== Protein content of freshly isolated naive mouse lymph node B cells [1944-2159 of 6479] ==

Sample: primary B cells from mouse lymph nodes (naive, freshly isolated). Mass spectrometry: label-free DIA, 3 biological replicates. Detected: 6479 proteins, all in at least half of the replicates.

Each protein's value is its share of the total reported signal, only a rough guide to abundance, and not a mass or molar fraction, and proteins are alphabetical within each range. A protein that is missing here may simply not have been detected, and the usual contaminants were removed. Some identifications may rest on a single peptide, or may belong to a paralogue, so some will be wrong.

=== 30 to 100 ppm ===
Acaca (Acetyl-CoA carboxylase 1) [Q5SWU9]
Acat2 (Acetyl-CoA acetyltransferase, cytosolic) [Q8CAY6]
Acta1 (Actin, alpha skeletal muscle) [P68134]
Adar (Double-stranded RNA-specific adenosine deaminase) [Q99MU3]
Adnp (Activity-dependent neuroprotector homeobox protein) [Q9Z103]
Aimp2 (Aminoacyl tRNA synthase complex-interacting multifunctional protein 2) [Q8R010]
Akna (Microtubule organization protein AKNA) [Q80VW7]
Anapc1 (Anaphase-promoting complex subunit 1) [P53995]
Appl1 (DCC-interacting protein 13-alpha) [Q8K3H0]
Arfip1 (Arfaptin-1) [G5E8V9]
Arl8b (ADP-ribosylation factor-like protein 8B) [Q9CQW2]
Armt1 (Damage-control phosphatase ARMT1) [A6H630]
Arpc1a (Actin-related protein 2/3 complex subunit 1A) [Q9R0Q6]
Ash2l (Set1/Ash2 histone methyltransferase complex subunit ASH2) [Q91X20]
Asrgl1 (Isoaspartyl peptidase/L-asparaginase) [Q8C0M9]
Atp5f1d (ATP synthase F(1) complex subunit delta, mitochondrial) [Q9D3D9]
Atp6v0d1 (V-type proton ATPase subunit d 1) [P51863]
B4galnt1 (Beta-1,4 N-acetylgalactosaminyltransferase 1) [Q09200]
Bacc1 (BPTF-associated chromatin complex component 1) [Q9DCT6]
Banf1 (Barrier-to-autointegration factor) [O54962]
Bod1l (Biorientation of chromosomes in cell division protein 1-like 1) [E9Q6J5]
Bri3bp (BRI3-binding protein) [Q8BXV2]
Btf3l4 (Transcription factor BTF3 homolog 4) [Q9CQH7]
Bysl (Bystin) [O54825]
Cab39l (Calcium-binding protein 39-like) [Q9DB16]
Cbl (E3 ubiquitin-protein ligase CBL) [P22682]
Ccdc22 (Coiled-coil domain-containing protein 22) [Q9JIG7]
Ccm2 (Cerebral cavernous malformations protein 2 homolog) [Q8K2Y9]
Cetn2 (Centrin-2) [Q9R1K9]
Chd2 (Chromodomain-helicase-DNA-binding protein 2) [E9PZM4]
Chmp1a (Charged multivesicular body protein 1a) [Q921W0]
Chmp2a (Charged multivesicular body protein 2a) [Q9DB34]
Clpp (ATP-dependent Clp protease proteolytic subunit, mitochondrial) [O88696]
Cntrl (Centriolin) [A2AL36]
Cops5 (COP9 signalosome complex subunit 5) [O35864]
Cops6 (COP9 signalosome complex subunit 6) [O88545]
Crebbp (Histone lysine acetyltransferase CREBBP) [P45481]
Crem (cAMP-responsive element modulator) [P27699]
Crocc (Rootletin) [Q8CJ40]
Cryl1 (Lambda-crystallin homolog) [Q99KP3]
Csnk1a1 (Casein kinase I isoform alpha) [Q8BK63]
Ctsa (Lysosomal protective protein) [P16675]
Cwc27 (Spliceosome-associated protein CWC27 homolog) [Q3TKY6]
Cyba (Cytochrome b-245 light chain) [Q61462]
Ddx41 (Probable ATP-dependent RNA helicase DDX41) [Q91VN6]
Ddx55 (ATP-dependent RNA helicase DDX55) [Q6ZPL9]
Dera (Deoxyribose-phosphate aldolase) [Q91YP3]
Dhrs1 (Dehydrogenase/reductase SDR family member 1) [Q99L04]
Dhrs4 (Dehydrogenase/reductase SDR family member 4) [Q99LB2]
Dhx36 (ATP-dependent DNA/RNA helicase DHX36) [Q8VHK9]
Dimt1 (Dimethyladenosine transferase) [Q9D0D4]
Dnaja3 (DnaJ homolog subfamily A member 3, mitochondrial) [Q99M87]
Dpp4 (Dipeptidyl peptidase 4) [P28843]
Dr1 (Protein Dr1) [Q91WV0]
Drap1 (Dr1-associated corepressor) [Q9D6N5]
Ebp (3-beta-hydroxysteroid-Delta(8),Delta(7)-isomerase) [P70245]
Elf1 (ETS-related transcription factor Elf-1) [Q60775]
Eloa (Elongin-A) [Q8CB77]
Elob (Elongin-B) [P62869]
Elp2 (Elongator complex protein 2) [Q91WG4]
Ethe1 (Persulfide dioxygenase ETHE1, mitochondrial) [Q9DCM0]
Exoc2 (Exocyst complex component 2) [Q9D4H1]
Exosc1 (Exosome complex component CSL4) [Q9DAA6]
Fbxo22 (F-box only protein 22) [Q78JE5]
Filip1l (Filamin A-interacting protein 1-like) [Q6P6L0]
Fmr1 (Fragile X messenger ribonucleoprotein 1) [P35922]
Fryl (F8FRY like transcription coactivator) [F8VQ05]
Galnt1 (Polypeptide N-acetylgalactosaminyltransferase 1) [O08912]
Gfpt1 (Glutamine--fructose-6-phosphate aminotransferase [isomerizing] 1) [P47856]
Gnpda1 (Glucosamine-6-phosphate deaminase 1) [O88958]
Gpkow (G-patch domain and KOW motifs-containing protein) [Q56A08]
Gtf3c4 (General transcription factor 3C polypeptide 4) [Q8BMQ2]
H1-0 (Histone H1.0) [P10922]
H2-Q7 (H-2 class I histocompatibility antigen, Q7 alpha chain) [P14429]
Hacd3 (Very-long-chain (3R)-3-hydroxyacyl-CoA dehydratase 3) [Q8K2C9]
Hck (Tyrosine-protein kinase HCK) [P08103]
Hm13 (Signal peptide peptidase) [Q9D8V0]
Htatsf1 (17S U2 SnRNP complex component HTATSF1) [Q8BGC0]
Htra2 (Serine protease HTRA2, mitochondrial) [Q9JIY5]
Hycc1 (Hyccin) [Q6P9N1]
Il4i1 (L-amino-acid oxidase) [O09046]
Kat7 (Histone acetyltransferase KAT7) [Q5SVQ0]
Kdm1a (Lysine-specific histone demethylase 1A) [Q6ZQ88]
Kif2a (Kinesin-like protein KIF2A) [P28740]
Krt19 (Keratin, type I cytoskeletal 19) [P19001]
Lamp1 (Lysosome-associated membrane glycoprotein 1) [P11438]
Lpcat1 (Lysophosphatidylcholine acyltransferase 1) [Q3TFD2]
Lsg1 (Large subunit GTPase 1 homolog) [Q3UM18]
Lsm7 (U6 snRNA-associated Sm-like protein LSm7) [Q9CQQ8]
Luc7l (Putative RNA-binding protein Luc7-like 1) [Q9CYI4]
Man1a1 (Mannosyl-oligosaccharide 1,2-alpha-mannosidase IA) [P45700]
Mcmbp (Mini-chromosome maintenance complex-binding protein) [Q8R3C0]
Mcts1 (Malignant T-cell-amplified sequence 1) [Q9DB27]
Mfap1a/Mfap1b (Microfibrillar-associated protein 1A) [C0HKD8]
Mms19 (MMS19 nucleotide excision repair protein homolog) [Q9D071]
Mon2 (Protein MON2 homolog) [Q80TL7]
Mrpl12 (Large ribosomal subunit protein bL12m) [Q9DB15]
Msra (Mitochondrial peptide methionine sulfoxide reductase) [Q9D6Y7]
Mtmr3 (Phosphatidylinositol-3,5-bisphosphate 3-phosphatase MTMR3) [Q8K296]
Mtor (Serine/threonine-protein kinase mTOR) [Q9JLN9]
Myef2 (Myelin expression factor 2) [Q8C854]
Myo5a (Unconventional myosin-Va) [Q99104]
Mzb1 (Marginal zone B- and B1-cell-specific protein) [Q9D8I1]
Napg (Gamma-soluble NSF attachment protein) [Q9CWZ7]
Ndufs7 (NADH dehydrogenase [ubiquinone] iron-sulfur protein 7, mitochondrial) [Q9DC70]
Nelfb (Negative elongation factor B) [Q8C4Y3]
Nelfcd (Negative elongation factor D) [Q922L6]
Nfatc2ip (NFATC2-interacting protein) [O09130]
Nfyc (Nuclear transcription factor Y subunit gamma) [P70353]
Nipsnap3b (Protein NipSnap homolog 3B) [Q9CQE1]
Nisch (Nischarin) [Q80TM9]
Nmral1 (NmrA-like family domain-containing protein 1) [Q8K2T1]
Nop14 (Nucleolar protein 14) [Q8R3N1]
Nop16 (Nucleolar protein 16) [Q9CPT5]
Nop9 (Nucleolar protein 9) [Q8BMC4]
Nosip (Nitric oxide synthase-interacting protein) [Q9D6T0]
Nr2c2 (Nuclear receptor subfamily 2 group C member 2) [P49117]
Nr3c1 (Glucocorticoid receptor) [P06537]
Nt5dc1 (5'-nucleotidase domain-containing protein 1) [Q8C5P5]
Nup50 (Nuclear pore complex protein Nup50) [Q9JIH2]
Nup54 (Nuclear pore complex protein Nup54) [Q8BTS4]
Nvl (Nuclear valosin-containing protein-like) [Q9DBY8]
Pacsin2 (Protein kinase C and casein kinase substrate in neurons protein 2) [Q9WVE8]
Paf1 (RNA polymerase II-associated factor 1 homolog) [Q8K2T8]
Paxbp1 (PAX3- and PAX7-binding protein 1) [P58501]
Pbdc1 (Protein PBDC1) [Q9D0B6]
Pcyox1 (Prenylcysteine oxidase 1) [Q9CQF9]
Pdxk (Pyridoxal kinase) [Q8K183]
Pgam5 (Serine/threonine-protein phosphatase PGAM5, mitochondrial) [Q8BX10]
Pgm3 (Phosphoacetylglucosamine mutase) [Q9CYR6]
Plcl2 (Inactive phospholipase C-like protein 2) [Q8K394]
Plekha2 (Pleckstrin homology domain-containing family A member 2) [Q9ERS5]
Pnpt1 (Polyribonucleotide nucleotidyltransferase 1, mitochondrial) [Q8K1R3]
Polr2h (DNA-directed RNA polymerases I, II, and III subunit RPABC3) [Q923G2]
Pou2f2 (POU domain, class 2, transcription factor 2) [Q00196]
Ppil2 (RING-type E3 ubiquitin-protein ligase PPIL2) [Q9D787]
Prkaa1 (5'-AMP-activated protein kinase catalytic subunit alpha-1) [Q5EG47]
Prkce (Protein kinase C epsilon type) [P16054]
Prrc2a (Protein PRRC2A) [Q7TSC1]
Psmb6 (Proteasome subunit beta type-6) [Q60692]
Psmd9 (26S proteasome non-ATPase regulatory subunit 9) [Q9CR00]
Psph (Phosphoserine phosphatase) [Q99LS3]
Ptp4a2 (Protein tyrosine phosphatase type IVA 2) [O70274]
Qki (KH domain-containing RNA-binding protein QKI) [Q9QYS9]
Rab5b (Ras-related protein Rab-5B) [P61021]
Rap2c (Ras-related protein Rap-2c) [Q8BU31]
Rbbp5 (Retinoblastoma-binding protein 5) [Q8BX09]
Rbbp6 (E3 ubiquitin-protein ligase RBBP6) [P97868]
Rbm5 (RNA-binding protein 5) [Q91YE7]
Rdh12 (Retinol dehydrogenase 12) [Q8BYK4]
Rer1 (Protein RER1) [Q9CQU3]
Rfc3 (Replication factor C subunit 3) [Q8R323]
Rfc4 (Replication factor C subunit 4) [Q99J62]
Rftn1 (Raftlin) [Q6A0D4]
Ric8a (Chaperone Ric-8A) [Q3TIR3]
Rnf114 (E3 ubiquitin-protein ligase RNF114) [Q9ET26]
Rnf20 (E3 ubiquitin-protein ligase BRE1A) [Q5DTM8]
Rnf40 (E3 ubiquitin-protein ligase BRE1B) [Q3U319]
Rpl7l1 (Large ribosomal subunit protein uL30-like 1) [Q9D8M4]
Rpp30 (Ribonuclease P protein subunit p30) [O88796]
Rragc (Ras-related GTP-binding protein C) [Q99K70]
Rsf1 (Q3PHD-type domain-containing protein) [Q3UJ04]
Rsu1 (Ras suppressor protein 1) [Q01730]
Runx1 (Runt-related transcription factor 1) [Q03347]
Samd9l (Sterile alpha motif domain-containing protein 9-like) [Q69Z37]
Sar1a (Small COPII coat GTPase SAR1A) [P36536]
Scamp3 (Secretory carrier-associated membrane protein 3) [O35609]
Seh1l (Nucleoporin SEH1) [Q8R2U0]
Sh3gl1 (Endophilin-A2) [Q62419]
Shmt1 (Serine hydroxymethyltransferase, cytosolic) [P50431]
Slc25a1 (Tricarboxylate transport protein, mitochondrial) [Q8JZU2]
Slk (STE20-like serine/threonine-protein kinase) [O54988]
Snrpc (U1 small nuclear ribonucleoprotein C) [Q62241]
Snrpf (Small nuclear ribonucleoprotein F) [P62307]
Snx27 (Sorting nexin-27) [Q3UHD6]
Srprb (Signal recognition particle receptor subunit beta) [P47758]
Ssu72 (RNA polymerase II subunit A C-terminal domain phosphatase SSU72) [Q9CY97]
Stim1 (Stromal interaction molecule 1) [P70302]
Sts (Steryl-sulfatase) [P50427]
Supt4h1a (Transcription elongation factor SPT4-A) [P63271]
Syf2 (Pre-mRNA-splicing factor SYF2) [Q9D198]
Sypl1 (Synaptophysin-like protein 1) [O09117]
Taf6 (Transcription initiation factor TFIID subunit 6) [Q62311]
Tbcd (Tubulin-specific chaperone D) [Q8BYA0]
Tbk1 (Serine/threonine-protein kinase TBK1) [Q9WUN2]
Tex10 (Testis-expressed protein 10) [Q3URQ0]
Tfg (Q9PB1 domain-containing protein) [Q9D828]
Tia1 (Cytotoxic granule associated RNA binding protein TIA1) [P52912]
Timm50 (Mitochondrial import inner membrane translocase subunit TIM50) [Q9D880]
Tiprl (TIP41-like protein) [Q8BH58]
Tm9sf3 (Transmembrane 9 superfamily member 3) [Q9ET30]
Tnfaip8l2 (Tumor necrosis factor alpha-induced protein 8-like protein 2) [Q9D8Y7]
Tradd (Tumor necrosis factor receptor type 1-associated DEATH domain protein) [Q3U0V2]
Traf5 (TNF receptor-associated factor 5) [P70191]
Trappc11 (Trafficking protein particle complex subunit 11) [B2RXC1]
Trir (Telomerase RNA component interacting RNase) [Q9D735]
Trmt2a (tRNA (uracil-5-)-methyltransferase homolog A) [Q8BNV1]
Tubgcp3 (Gamma-tubulin complex component 3) [P58854]
Ube2z (Ubiquitin-conjugating enzyme E2 Z) [Q3UE37]
Ubr5 (E3 ubiquitin-protein ligase UBR5) [Q80TP3]
Uckl1 (Uridine-cytidine kinase-like 1) [Q91YL3]
Unc13d (Protein unc-13 homolog D) [B2RUP2]
Unc93b1 (Protein unc-93 homolog B1) [Q8VCW4]
Uqcr10 (Cytochrome b-c1 complex subunit 9) [Q8R1I1]
Vbp1 (Prefoldin subunit 3) [P61759]
Vps18 (Vacuolar protein sorting-associated protein 18 homolog) [Q8R307]
Vti1b (Vesicle transport through interaction with t-SNAREs homolog 1B) [O88384]
Wapl (Wings apart-like protein homolog) [Q65Z40]
Wdr12 (Ribosome biogenesis protein WDR12) [Q9JJA4]
Wdr3 (WD repeat-containing protein 3) [Q8BHB4]
Wdr44 (WD repeat-containing protein 44) [Q6NVE8]
Wdr46 (WD repeat-containing protein 46) [Q9Z0H1]
Wdr81 (WD repeat-containing protein 81) [Q5ND34]
Wdr91 (WD repeat-containing protein 91) [Q7TMQ7]
Zmynd8 (Q3U1Zinc finger, MYND-type containing 8) [Q3U1M7]
Znf593 (Zinc finger protein 593) [Q9DB42]